PRL – Prolactin in Homo sapiens

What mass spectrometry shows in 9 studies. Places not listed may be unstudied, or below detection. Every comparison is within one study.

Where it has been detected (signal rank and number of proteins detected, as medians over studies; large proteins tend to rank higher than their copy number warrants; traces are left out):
- craniopharyngioma [rank 50 of 3600 (1 study)]
- amniotic fluid cells [rank 55 of 1800 (3 studies, 43 to 1300)]
- sperm [rank 2300 of 5000 (3 studies, 1500 to 2800)]

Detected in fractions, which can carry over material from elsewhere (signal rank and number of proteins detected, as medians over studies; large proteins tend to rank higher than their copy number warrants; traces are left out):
- amniotic fluid, depleted of abundant proteins (Homo sapiens with Human cytomegalovirus) [rank 45 of 960 (1 study)]
- amniotic fluid, extracellular vesicles [rank 500 of 3400 (2 studies, 190 to 810)]